**Nodal modulator 1 (I79_017353), Cricetulus griseus**

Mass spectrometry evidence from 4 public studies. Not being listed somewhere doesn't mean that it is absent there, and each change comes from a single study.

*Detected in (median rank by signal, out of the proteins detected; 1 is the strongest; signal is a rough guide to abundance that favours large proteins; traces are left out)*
CHO-K1GS cells: no. 670 of 4700 (1 study)
CHO-K1 cells: no. 1700 of 4400 (3 studies, 1400 to 1800)

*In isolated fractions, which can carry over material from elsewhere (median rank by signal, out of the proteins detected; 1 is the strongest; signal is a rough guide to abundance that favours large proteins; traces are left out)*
CHO cells, subcellular fractions pooled: no. 1400 of 4600 (1 study)